Title: xerC, Tyrosine recombinase XerC, Escherichia coli

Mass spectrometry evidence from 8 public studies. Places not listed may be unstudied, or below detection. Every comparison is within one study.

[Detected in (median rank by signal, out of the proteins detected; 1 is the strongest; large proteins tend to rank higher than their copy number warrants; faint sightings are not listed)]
cultured cells | #1000 of 2500 (6 studies, 510 to 1900)
cultured cells (Escherichia coli with Escherichia virus T7) | #1400 of 2700 (1 study)

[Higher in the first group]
Escherichia coli ATCC 25922 grown to early stationary phase in Mueller-Hinton broth | nitroxoline-resistant mutant M1 vs wild type | 1.8x (n=4)

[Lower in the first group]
Escherichia coli K-12 cells | valine added vs no addition, editing-deficient IleRS | 1.7x (n=4)
Escherichia coli K-12 cells | norvaline added vs no addition, editing-deficient IleRS | 1.6x (n=4)